== Enterococcus faecalis ldh1 L-lactate dehydrogenase 1 ==

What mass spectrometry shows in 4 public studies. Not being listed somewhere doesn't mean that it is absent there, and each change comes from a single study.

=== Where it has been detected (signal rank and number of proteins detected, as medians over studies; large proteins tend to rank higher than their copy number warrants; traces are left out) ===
• biofilm (Proteus mirabilis with Enterococcus faecalis)	no. 24 of 5000 (1 study)
• biofilm (Proteus mirabilis with Escherichia coli with Enterococcus faecalis)	no. 34 of 5700 (1 study)
• cultured cells	no. 110 of 1700 (2 studies, 66 to 150)

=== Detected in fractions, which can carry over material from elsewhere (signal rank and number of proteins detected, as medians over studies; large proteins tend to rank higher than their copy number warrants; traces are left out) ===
• cultured cells, soluble fraction	no. 64 of 1500 (1 study)